**Proteome changes in human HCT116 colorectal carcinoma cells after 24 hours of indisulam (1 to 224 of 674)**

Indisulam is an aryl sulfonamide that acts as a molecular glue. It binds the CRL4–DCAF15 ubiquitin ligase and recruits the splicing factor RBM39 for ubiquitination and proteasomal degradation. Loss of RBM39 causes widespread defects in pre-mRNA splicing. HCT116 colorectal carcinoma cells were treated with 1 µM indisulam or DMSO vehicle for 24 hours, and whole-cell proteomes were compared by label-free mass spectrometry.

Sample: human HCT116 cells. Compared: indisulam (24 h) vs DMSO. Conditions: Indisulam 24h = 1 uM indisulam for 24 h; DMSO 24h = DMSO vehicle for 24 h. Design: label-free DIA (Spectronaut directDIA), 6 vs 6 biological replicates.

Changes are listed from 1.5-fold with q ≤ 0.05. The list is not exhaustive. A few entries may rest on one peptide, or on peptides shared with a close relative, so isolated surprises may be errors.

Of 5982 proteins tested, 178 were higher and 496 lower in “Indisulam 24h” than in “DMSO 24h”.

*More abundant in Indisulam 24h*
Ankyrin repeat domain-containing protein 10 (ANKRD10) [Q9NXR5]: 14×, 6/6 agree, q=2e-07; DNA replication factor Cdt1 (CDT1) [Q9H211]: 6.1×, 6/6 agree, q=0.0006; Succinate dehydrogenase assembly factor 4, mitochondrial (SDHAF4) [Q5VUM1]: 4.8×, 6/6 agree, q=3e-05; UBX domain-containing protein 8 (UBXN8) [O00124]: 4×, 6/6 agree, q=7e-06; Biorientation of chromosomes in cell division protein 1 (BOD1) [Q96IK1]: 3.9×, 6/6 agree, q=0.002; Corepressor interacting with RBPJ 1 (CIR1) [Q86X95]: 3.9×, 5/5 agree, q=0.002; DNA endonuclease RBBP8 (RBBP8) [Q99708]: 3.7×, 6/6 agree, q=5e-07; E3 SUMO-protein ligase EGR2 (EGR2/EGR1/EGR3) [P11161]: 3.7×, 6/6 agree, q=8e-05; Large neutral amino acids transporter small subunit 4 (SLC43A2) [Q8N370]: 3.6×, 6/6 agree, q=5e-06; Cx9C motif-containing protein 4 (CMC4) [P56277]: 3.5×, 6/6 agree, q=0.005; Cell division cycle-associated protein 7 (CDCA7) [Q9BWT1]: 3.5×, 6/6 agree, q=0.02; Pre-mRNA-processing factor 39 (PRPF39) [Q86UA1]: 3.1×, 6/6 agree, q=2e-10.
Shugoshin 2 (SGO2) [Q562F6]: 3.1×, 6/6 agree, q=0.0001; Dual specificity protein kinase CLK1 (CLK1) [P49759]: 3.1×, 6/6 agree, q=0.0002; Cell cycle checkpoint protein RAD17 (RAD17) [O75943]: 2.9×, 4/4 agree, q=0.03; Uncharacterized protein C9orf40 (C9orf40) [Q8IXQ3]: 2.8×, 6/6 agree, q=5e-07; E3 ubiquitin-protein ligase RNF4 (RNF4) [P78317]: 2.8×, 6/6 agree, q=0.0003; Centromere protein F (CENPF) [P49454]: 2.6×, 6/6 agree, q=2e-09; INO80 complex subunit C (INO80C) [Q6PI98]: 2.5×, 6/6 agree, q=0.001; BRCA1-A complex subunit RAP80 (UIMC1) [Q96RL1]: 2.5×, 6/6 agree, q=8e-07; Exostosin-2 (EXT2) [Q93063]: 2.5×, 6/6 agree, q=0.01; Exonuclease 1 (EXO1) [Q9UQ84]: 2.4×, 6/6 agree, q=0.002; Protein ecdysoneless homolog (ECD) [O95905]: 2.4×, 6/6 agree, q=1e-07; Protein phosphatase EYA3 (EYA3) [Q99504]: 2.4×, 6/6 agree, q=1e-05.
Angiogenic factor with G patch and FHA domains 1 (AGGF1) [Q8N302]: 2.4×, 5/6 agree, q=0.05; Telomeric repeat-binding factor 1 (TERF1) [P54274]: 2.4×, 6/6 agree, q=0.004; Vesicle-associated membrane protein 4 (VAMP4) [O75379]: 2.4×, 6/6 agree, q=0.0003; Peptidyl-prolyl cis-trans isomerase FKBP7 (FKBP7) [Q9Y680]: 2.3×, 6/6 agree, q=8e-05; UDP-N-acetylglucosamine transporter (SLC35A3) [Q9Y2D2]: 2.3×, 6/6 agree, q=0.0005; SCAN domain-containing protein 1 (SCAND1) [P57086]: 2.3×, 6/6 agree, q=0.0002; Tumor necrosis factor receptor superfamily member 3 (LTBR) [P36941]: 2.3×, 6/6 agree, q=1e-06; Serine/threonine-protein kinase TAO2 (TAOK2) [Q9UL54]: 2.3×, 6/6 agree, q=1e-05; Glycerol-3-phosphate acyltransferase 1, mitochondrial (GPAM) [Q9HCL2]: 2.3×, 5/6 agree, q=0.02; Protein N-terminal glutamine amidohydrolase (NTAQ1) [Q96HA8]: 2.2×, 6/6 agree, q=0.0001; Polycomb group protein ASXL1 (ASXL1) [Q8IXJ9]: 2.2×, 5/6 agree, q=0.02; Actin maturation protease (ACTMAP) [Q5BKX5]: 2.2×, 6/6 agree, q=1e-06.
Serine/arginine-rich splicing factor 8 (SRSF8) [Q9BRL6]: 2.1×, 6/6 agree, q=0.01; Protein PAT1 homolog 1 (PATL1) [Q86TB9]: 2.1×, 6/6 agree, q=0.03; 12S rRNA N(4)-cytidine methyltransferase METTL15 (METTL15) [A6NJ78]: 2.1×, 6/6 agree, q=1e-06; Polypyrimidine tract-binding protein 2 (PTBP2) [Q9UKA9]: 2.1×, 6/6 agree, q=2e-05; One cut domain family member 3 (ONECUT3/ONECUT2/ONECUT1) [O60422]: 2.1×, 6/6 agree, q=0.03; Guanine nucleotide-binding protein subunit beta-like protein 1 (GNB1L) [Q9BYB4]: 2.1×, 6/6 agree, q=0.0001; Acyl carrier protein, mitochondrial (NDUFAB1) [O14561]: 2.1×, 6/6 agree, q=0.01; Zinc transporter ZIP6 (SLC39A6) [Q13433]: 2.1×, 6/6 agree, q=0.005; Heat shock factor-binding protein 1 (HSBP1) [O75506]: 2.1×, 6/6 agree, q=5e-07; Ethanolamine kinase 1 (ETNK1) [Q9HBU6]: 2.1×, 6/6 agree, q=0.003; Solute carrier family 2, facilitated glucose transporter member 1 (SLC2A1) [P11166]: 2.1×, 6/6 agree, q=2e-08; SURP and G-patch domain-containing protein 2 (SUGP2) [Q8IX01]: 2.1×, 6/6 agree, q=2e-09.
Geminin (GMNN) [O75496]: 2.1×, 6/6 agree, q=0.009; Lysine-specific demethylase 3A (KDM3A) [Q9Y4C1]: 2×, 6/6 agree, q=0.0002; TIR domain-containing adapter molecule 1 (TICAM1) [Q8IUC6]: 2×, 6/6 agree, q=0.0008; Kit ligand (KITLG) [P21583]: 2×, 6/6 agree, q=0.0007; Methylsterol monooxygenase 1 (MSMO1) [Q15800]: 2×, 6/6 agree, q=0.0006; Protein regulator of cytokinesis 1 (PRC1) [O43663]: 2×, 6/6 agree, q=3e-07; Cytoskeleton-associated protein 2 (CKAP2) [Q8WWK9]: 2×, 6/6 agree, q=1e-06; WD repeat domain-containing protein 83 (WDR83) [Q9BRX9]: 2×, 6/6 agree, q=0.0006; Peregrin (BRPF1) [P55201]: 2×, 6/6 agree, q=0.002; Serine/threonine-protein phosphatase 2A 55 kDa regulatory subunit B delta isoform (PPP2R2D) [Q66LE6]: 2×, 6/6 agree, q=0.0004; Acyl-coenzyme A thioesterase MBLAC2 (MBLAC2) [Q68D91]: 1.9×, 6/6 agree, q=0.03; Ubiquitin thioesterase OTU1 (YOD1) [Q5VVQ6]: 1.9×, 6/6 agree, q=0.003.
Krueppel-like factor 5 (KLF5) [Q13887]: 1.9×, 6/6 agree, q=0.008; Transcription factor AP-4 (TFAP4) [Q01664]: 1.9×, 6/6 agree, q=0.001; Cell division cycle protein 20 homolog (CDC20) [Q12834]: 1.9×, 6/6 agree, q=1e-08; Pre-mRNA-splicing factor 38B (PRPF38B) [Q5VTL8]: 1.9×, 6/6 agree, q=2e-07; UPF0688 protein C1orf174 (C1orf174) [Q8IYL3]: 1.9×, 6/6 agree, q=2e-05; Zinc finger protein 292 (ZNF292) [O60281]: 1.9×, 6/6 agree, q=0.03; Lethal(3)malignant brain tumor-like protein 3 (L3MBTL3) [Q96JM7]: 1.9×, 6/6 agree, q=0.0001; Protein SCAI (SCAI) [Q8N9R8]: 1.8×, 6/6 agree, q=0.004; Protein VCF1 (VCF1) [Q969W3]: 1.8×, 6/6 agree, q=0.01; Mannosyl-oligosaccharide 1,2-alpha-mannosidase IA (MAN1A1) [P33908]: 1.8×, 6/6 agree, q=7e-05; Zinc finger protein 639 (ZNF639) [Q9UID6]: 1.8×, 6/6 agree, q=0.01; Centromere protein C (CENPC) [Q03188]: 1.8×, 6/6 agree, q=0.0001.
Chondroitin sulfate synthase 2 (CHPF) [Q8IZ52]: 1.8×, 6/6 agree, q=3e-08; Serine/threonine-protein phosphatase 4 regulatory subunit 3A (PPP4R3A) [Q6IN85]: 1.8×, 6/6 agree, q=6e-08; SIN3-HDAC complex-associated factor (SINHCAF) [Q9NP50]: 1.8×, 6/6 agree, q=0.04; Junctophilin-1 (JPH1) [Q9HDC5]: 1.8×, 6/6 agree, q=0.0008; Squalene synthase (FDFT1) [P37268]: 1.8×, 6/6 agree, q=1e-05; tRNA pseudouridine(38/39) synthase (PUS3) [Q9BZE2]: 1.8×, 6/6 agree, q=6e-06; Cell division cycle 7-related protein kinase (CDC7) [O00311]: 1.8×, 6/6 agree, q=0.002; Cyclin-dependent kinases regulatory subunit 2 (CKS2) [P33552]: 1.8×, 6/6 agree, q=4e-07; Zinc finger protein 316 (ZNF316) [A6NFI3]: 1.8×, 6/6 agree, q=0.009; DnaJ homolog subfamily A member 4 (DNAJA4) [Q8WW22]: 1.8×, 6/6 agree, q=2e-08; Transcription factor 7-like 2 (TCF7L2) [Q9NQB0]: 1.8×, 6/6 agree, q=0.0002; Phosphatidate cytidylyltransferase, mitochondrial (TAMM41) [Q96BW9]: 1.8×, 6/6 agree, q=4e-05.
N-acetylgalactosamine kinase (GALK2) [Q01415]: 1.7×, 6/6 agree, q=0.004; Xaa-Pro aminopeptidase 3 (XPNPEP3) [Q9NQH7]: 1.7×, 6/6 agree, q=5e-05; IQ motif and SEC7 domain-containing protein 1 (IQSEC1) [Q6DN90]: 1.7×, 6/6 agree, q=0.003; Methyl-CpG-binding protein 2 (MECP2) [P51608]: 1.7×, 6/6 agree, q=3e-05; Regulator of G-protein signaling 3 (RGS3) [P49796]: 1.7×, 6/6 agree, q=0.0002; Casein kinase I isoform epsilon (CSNK1E) [P49674]: 1.7×, 6/6 agree, q=0.04; Origin recognition complex subunit 6 (ORC6) [Q9Y5N6]: 1.7×, 6/6 agree, q=7e-06; Dynactin subunit 5 (DCTN5) [Q9BTE1]: 1.7×, 6/6 agree, q=6e-05; Putative RNA-binding protein Luc7-like 1 (LUC7L) [Q9NQ29]: 1.7×, 6/6 agree, q=4e-09; Reduced folate transporter (SLC19A1) [P41440]: 1.7×, 6/6 agree, q=8e-06; WD repeat-containing protein 76 (WDR76) [Q9H967]: 1.7×, 6/6 agree, q=0.001; G1/S-specific cyclin-E1 (CCNE1) [P24864]: 1.7×, 6/6 agree, q=0.02.
Putative monooxygenase p33MONOX (KIAA1191) [Q96A73]: 1.7×, 6/6 agree, q=0.0007; Aldehyde dehydrogenase family 3 member B2 (ALDH3B2) [P48448]: 1.7×, 6/6 agree, q=3e-05; Carbohydrate sulfotransferase 14 (CHST14) [Q8NCH0]: 1.7×, 6/6 agree, q=0.002; Zinc finger protein 830 (ZNF830) [Q96NB3]: 1.7×, 5/6 agree, q=0.03; Torsin-1A-interacting protein 2 (TOR1AIP2) [Q8NFQ8]: 1.7×, 6/6 agree, q=5e-07; Pre-mRNA-splicing factor CWC25 homolog (CWC25) [Q9NXE8]: 1.7×, 6/6 agree, q=0.0002; Hydroxymethylglutaryl-CoA synthase, cytoplasmic (HMGCS1) [Q01581]: 1.7×, 6/6 agree, q=0.0001; Beta-1,3-galactosyltransferase 6 (B3GALT6) [Q96L58]: 1.7×, 6/6 agree, q=0.0003; Inhibitor of growth protein 3 (ING3) [Q9NXR8]: 1.7×, 6/6 agree, q=0.0004; Ras-related protein Rab-12 (RAB12) [Q6IQ22]: 1.7×, 6/6 agree, q=2e-06; Solute carrier family 25 member 36 (SLC25A36) [Q96CQ1]: 1.7×, 6/6 agree, q=0.02; Transmembrane protein 115 (TMEM115) [Q12893]: 1.7×, 6/6 agree, q=9e-05.
Zinc finger protein 593 (ZNF593) [O00488]: 1.7×, 6/6 agree, q=6e-06; Arginine/serine-rich protein PNISR (PNISR) [Q8TF01]: 1.7×, 6/6 agree, q=6e-07; Leydig cell tumor 10 kDa protein homolog (C19orf53) [Q9UNZ5]: 1.7×, 6/6 agree, q=8e-06; NK-tumor recognition protein (NKTR) [P30414]: 1.7×, 6/6 agree, q=2e-05.

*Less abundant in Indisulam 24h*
RNA-binding protein 39 (RBM39) [Q14498]: 11×, 6/6 agree, q=1e-11; Kinesin-like protein KIF20B (KIF20B) [Q96Q89]: 8.5×, 6/6 agree, q=7e-06; Outer kinetochore KNL1 complex subunit KNL1 (KNL1) [Q8NG31]: 7.1×, 4/4 agree, q=5e-05; RPA-interacting protein (RPAIN) [Q86UA6]: 6.9×, 6/6 agree, q=1e-05; Solute carrier organic anion transporter family member 4A1 (SLCO4A1) [Q96BD0]: 6×, 5/5 agree, q=3e-05; Autophagy-related protein 101 (ATG101) [Q9BSB4]: 5.8×, 4/4 agree, q=0.002; Caspase-9 (CASP9) [P55211]: 5.6×, 5/5 agree, q=6e-05; MIF4G domain-containing protein (MIF4GD) [A9UHW6]: 5.4×, 6/6 agree, q=9e-05; DNA dC->dU-editing enzyme APOBEC-3F (APOBEC3F) [Q8IUX4]: 5.3×, 6/6 agree, q=0.0003; LETM1 domain-containing protein 1 (LETMD1) [Q6P1Q0]: 5.3×, 5/5 agree, q=1e-05; ATPase inhibitor, mitochondrial (ATP5IF1) [Q9UII2]: 5.3×, 5/5 agree, q=0.002; rRNA N(6)-adenosine-methyltransferase ZCCHC4 (ZCCHC4) [Q9H5U6]: 5.1×, 6/6 agree, q=0.0004; Interferon-related developmental regulator 1 (IFRD1) [O00458]: 4.5×, 5/5 agree, q=0.0003; Afadin- and alpha-actinin-binding protein (SSX2IP) [Q9Y2D8]: 4.5×, 5/5 agree, q=0.0001; Tumor necrosis factor receptor superfamily member 6B (TNFRSF6B) [O95407]: 4.4×, 6/6 agree, q=2e-06; Fanconi anemia group G protein (FANCG) [O15287]: 4.1×, 6/6 agree, q=0.0007; Aldehyde dehydrogenase family 3 member B1 (ALDH3B1) [P43353]: 4×, 6/6 agree, q=0.0007; Signal transducer and activator of transcription 2 (STAT2) [P52630]: 3.9×, 2/2 agree, q=0.02; Molybdenum cofactor sulfurase (MOCOS) [Q96EN8]: 3.9×, 4/4 agree, q=0.001; AMSH-like protease (STAMBPL1) [Q96FJ0]: 3.8×, 5/5 agree, q=3e-05; Putative RNA polymerase II subunit B1 CTD phosphatase RPAP2 (RPAP2) [Q8IXW5]: 3.8×, 6/6 agree, q=0.002; RNA-binding protein 5 (RBM5) [P52756]: 3.7×, 6/6 agree, q=7e-10; Solute carrier family 35 member F2 (SLC35F2) [Q8IXU6]: 3.7×, 6/6 agree, q=8e-05.
1-phosphatidylinositol 4,5-bisphosphate phosphodiesterase delta-1 (PLCD1) [P51178]: 3.5×, 4/4 agree, q=0.0006; Zinc finger protein RFP (TRIM27) [P14373]: 3.5×, 6/6 agree, q=5e-07; Alpha-N-acetylglucosaminidase (NAGLU) [P54802]: 3.4×, 6/6 agree, q=0.001; Frizzled-6 (FZD6) [O60353]: 3.4×, 6/6 agree, q=0.0002; Tudor domain-containing protein 7 (TDRD7) [Q8NHU6]: 3.3×, 6/6 agree, q=0.0006; Centrosomal protein of 78 kDa (CEP78) [Q5JTW2]: 3.3×, 6/6 agree, q=0.0007; Protein phosphatase 1 regulatory subunit 35 (PPP1R35) [Q8TAP8]: 3.2×, 6/6 agree, q=4e-06; Transcription factor Jun (JUN) [P05412]: 3.2×, 4/4 agree, q=0.0006; Zinc finger CCCH domain-containing protein 7A (ZC3H7A) [Q8IWR0]: 3.2×, 6/6 agree, q=2e-05; tRNA N6-adenosine threonylcarbamoyltransferase, mitochondrial (OSGEPL1) [Q9H4B0]: 3.2×, 6/6 agree, q=0.002; Ras GTPase-activating-like protein IQGAP3 (IQGAP3) [Q86VI3]: 3.2×, 6/6 agree, q=4e-07; ATPase family AAA domain-containing protein 2 (ATAD2) [Q6PL18]: 3.2×, 6/6 agree, q=5e-10; Serine/threonine-protein phosphatase 6 regulatory ankyrin repeat subunit C (ANKRD52) [Q8NB46]: 3.1×, 6/6 agree, q=0.002; Vam6/Vps39-like protein (VPS39) [Q96JC1]: 3.1×, 6/6 agree, q=0.005; M-phase inducer phosphatase 3 (CDC25C) [P30307]: 3.1×, 6/6 agree, q=0.0002; Constitutive coactivator of peroxisome proliferator-activated receptor gamma (FAM120B) [Q96EK7]: 3.1×, 6/6 agree, q=2e-05; Phosphomannomutase 1 (PMM1) [Q92871]: 3×, 6/6 agree, q=0.0003; Alsin (ALS2) [Q96Q42]: 2.9×, 4/5 agree, q=0.04; Phosphatidylinositol 4-phosphate 3-kinase C2 domain-containing subunit alpha (PIK3C2A) [O00443]: 2.8×, 6/6 agree, q=1e-07; Ubiquitin carboxyl-terminal hydrolase MINDY-3 (MINDY3) [Q9H8M7]: 2.8×, 6/6 agree, q=0.0002; Protein ECT2 (ECT2) [Q9H8V3]: 2.8×, 6/6 agree, q=1e-05; F-box/LRR-repeat protein 6 (FBXL6) [Q8N531]: 2.8×, 6/6 agree, q=5e-08; Rho-related GTP-binding protein RhoB (RHOB) [P62745]: 2.8×, 6/6 agree, q=2e-07.
Glycerophosphocholine phosphodiesterase GPCPD1 (GPCPD1) [Q9NPB8]: 2.8×, 6/6 agree, q=0.005; ADP-ribose glycohydrolase OARD1 (OARD1) [Q9Y530]: 2.8×, 6/6 agree, q=2e-07; Claudin domain-containing protein 1 (CLDND1) [Q9NY35]: 2.7×, 6/6 agree, q=2e-05; Protein CIP2A (CIP2A) [Q8TCG1]: 2.7×, 6/6 agree, q=3e-09; Kinesin-like protein KIFC1 (KIFC1) [Q9BW19]: 2.7×, 6/6 agree, q=5e-08; General transcription factor IIH subunit 3 (GTF2H3) [Q13889]: 2.7×, 6/6 agree, q=0.0005; FHF complex subunit HOOK-interacting protein 1B (FHIP1B) [Q8N612]: 2.7×, 6/6 agree, q=0.009; Phosphatidylinositol 3,4,5-trisphosphate 5-phosphatase 2 (INPPL1) [O15357]: 2.7×, 6/6 agree, q=5e-06; Choline/ethanolamine transporter FLVCR1 (FLVCR1) [Q9Y5Y0]: 2.6×, 6/6 agree, q=0.0002; Ribosomal protein S6 kinase alpha-5 (RPS6KA5) [O75582]: 2.6×, 6/6 agree, q=3e-06; DISP complex protein LRCH3 (LRCH3) [Q96II8]: 2.6×, 6/6 agree, q=2e-06; Hypoxia-inducible factor 1-alpha inhibitor (HIF1AN) [Q9NWT6]: 2.6×, 6/6 agree, q=3e-06; Splicing regulator ARVCF (ARVCF) [O00192]: 2.6×, 4/4 agree, q=0.007; Epidermal growth factor receptor kinase substrate 8-like protein 1 (EPS8L1) [Q8TE68]: 2.6×, 6/6 agree, q=0.0005; Single Ig IL-1-related receptor (SIGIRR) [Q6IA17]: 2.5×, 6/6 agree, q=2e-06; Kallikrein-6 (KLK6) [Q92876]: 2.5×, 6/6 agree, q=0.0008; Telomere-associated protein RIF1 (RIF1) [Q5UIP0]: 2.5×, 6/6 agree, q=2e-07; Probable ATP-dependent RNA helicase DHX35 (DHX35) [Q9H5Z1]: 2.5×, 5/5 agree, q=0.02; Chimeric ERCC6-PGBD3 protein (ERCC6) [P0DP91]: 2.5×, 6/6 agree, q=0.007; RNA-binding motif, single-stranded-interacting protein 2 (RBMS2) [Q15434]: 2.5×, 6/6 agree, q=1e-05; Solute carrier family 12 member 2 (SLC12A2) [P55011]: 2.5×, 6/6 agree, q=2e-09; Neugrin (NGRN) [Q9NPE2]: 2.5×, 6/6 agree, q=0.0003; Solute carrier family 25 member 32 (SLC25A32) [Q9H2D1]: 2.5×, 6/6 agree, q=0.003.
NF-kappa-B inhibitor-interacting Ras-like protein 2 (NKIRAS2) [Q9NYR9]: 2.5×, 5/5 agree, q=0.007; CUE domain-containing protein 1 (CUEDC1) [Q9NWM3]: 2.4×, 6/6 agree, q=0.0002; Leucine-rich repeat protein SHOC-2 (SHOC2) [Q9UQ13]: 2.4×, 6/6 agree, q=4e-07; TOM1-like protein 1 (TOM1L1) [O75674]: 2.4×, 6/6 agree, q=1e-09; mRNA decay activator protein ZFP36 (ZFP36) [P26651]: 2.4×, 6/6 agree, q=0.001; Polyamine-transporting ATPase 13A3 (ATP13A3) [Q9H7F0]: 2.4×, 6/6 agree, q=0.005; Probable helicase with zinc finger domain (HELZ) [P42694]: 2.4×, 6/6 agree, q=0.0009; Elongator complex protein 2 (ELP2) [Q6IA86]: 2.4×, 6/6 agree, q=3e-06; Syndecan-4 (SDC4) [P31431]: 2.4×, 6/6 agree, q=0.001; Ral GTPase-activating protein subunit beta (RALGAPB) [Q86X10]: 2.4×, 6/6 agree, q=0.001; NF-kappa-B inhibitor-interacting Ras-like protein 1 (NKIRAS1) [Q9NYS0]: 2.4×, 6/6 agree, q=0.005; S-adenosylmethionine decarboxylase proenzyme (AMD1) [P17707]: 2.4×, 5/6 agree, q=0.02; Citron Rho-interacting kinase (CIT) [O14578]: 2.4×, 6/6 agree, q=0.008; Fibronectin type III domain-containing protein 3B (FNDC3B) [Q53EP0]: 2.4×, 6/6 agree, q=8e-05; Serine/threonine-protein kinase RIO3 (RIOK3) [O14730]: 2.3×, 6/6 agree, q=3e-06; Magnesium transporter MRS2 homolog, mitochondrial (MRS2) [Q9HD23]: 2.3×, 6/6 agree, q=0.0004; Testis-expressed protein 2 (TEX2) [Q8IWB9]: 2.3×, 6/6 agree, q=0.003; ATP-dependent DNA helicase Q5 (RECQL5) [O94762]: 2.3×, 6/6 agree, q=1e-05; UPF0235 protein C15orf40 (C15orf40) [Q8WUR7]: 2.3×, 6/6 agree, q=2e-05; Xylulose kinase (XYLB) [O75191]: 2.3×, 6/6 agree, q=0.0002; Syntaxin-16 (STX16) [O14662]: 2.3×, 6/6 agree, q=0.004; Dedicator of cytokinesis protein 6 (DOCK6) [Q96HP0]: 2.3×, 6/6 agree, q=0.003; TBC1 domain family member 23 (TBC1D23) [Q9NUY8]: 2.3×, 6/6 agree, q=0.01.
Centromere protein H (CENPH) [Q9H3R5]: 2.3×, 6/6 agree, q=0.003; Aftiphilin (AFTPH) [Q6ULP2]: 2.3×, 6/6 agree, q=8e-05; Ubiquitin-associated domain-containing protein 1 (UBAC1) [Q9BSL1]: 2.3×, 5/6 agree, q=0.02; Diacylglycerol lipase-beta (DAGLB) [Q8NCG7]: 2.3×, 6/6 agree, q=4e-05; Basal cell adhesion molecule (BCAM) [P50895]: 2.3×, 6/6 agree, q=0.007; NADH dehydrogenase [ubiquinone] flavoprotein 3, mitochondrial (NDUFV3) [P56181]: 2.3×, 6/6 agree, q=0.001; Testis-expressed protein 30 (TEX30) [Q5JUR7]: 2.3×, 6/6 agree, q=0.0006; Serine/threonine-protein phosphatase 2A 56 kDa regulatory subunit alpha isoform (PPP2R5A) [Q15172]: 2.3×, 6/6 agree, q=0.01; E3 ubiquitin-protein ligase LRSAM1 (LRSAM1) [Q6UWE0]: 2.3×, 6/6 agree, q=7e-07; Tubulin--tyrosine ligase (TTL) [Q8NG68]: 2.3×, 5/5 agree, q=0.02; Derlin-1 (DERL1) [Q9BUN8]: 2.3×, 5/6 agree, q=0.03; WD repeat-containing protein 41 (WDR41) [Q9HAD4]: 2.3×, 6/6 agree, q=0.0001; Bis(monoacylglycero)phosphate synthase CLN5 (CLN5) [O75503]: 2.3×, 6/6 agree, q=4e-07; Zinc finger C3H1 domain-containing protein (ZFC3H1) [O60293]: 2.3×, 6/6 agree, q=0.003; Pseudouridylate synthase PUS7L (PUS7L) [Q9H0K6]: 2.2×, 6/6 agree, q=0.002; Helicase SRCAP (SRCAP) [Q6ZRS2]: 2.2×, 6/6 agree, q=0.0007; UPF0538 protein C2orf76 (C2orf76) [Q3KRA6]: 2.2×, 6/6 agree, q=0.02; Isochorismatase domain-containing protein 2 (ISOC2) [Q96AB3]: 2.2×, 5/6 agree, q=0.01; Keratinocyte differentiation factor 1 (KDF1) [Q8NAX2]: 2.2×, 6/6 agree, q=0.01; Repressor of RNA polymerase III transcription MAF1 homolog (MAF1) [Q9H063]: 2.2×, 6/6 agree, q=0.02.

RBM39, the established neo-substrate of indisulam, is among the most strongly reduced proteins, as expected from its drug-induced degradation. Many of the other decreases and increases are probably downstream consequences of splicing disruption after RBM39 loss and not direct degradation. Among the increased proteins are several involved in DNA replication, repair and chromosome segregation, including CDT1, RBBP8, EXO1, RAD17 and CENPF.